**Hordeum vulgare A0A287JHQ6 (Uncharacterized protein)**

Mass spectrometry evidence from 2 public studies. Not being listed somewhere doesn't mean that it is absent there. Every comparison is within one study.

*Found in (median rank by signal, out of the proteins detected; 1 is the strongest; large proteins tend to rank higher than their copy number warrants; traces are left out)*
* root — no. 130 of 1900 (1 study)
* shoot — no. 300 of 1800 (1 study)
* root tip — no. 2500 of 3900 (1 study)

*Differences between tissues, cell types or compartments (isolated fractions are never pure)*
* Hordeum vulgare; shoot vs root, untreated: 1.8× lower (n=3)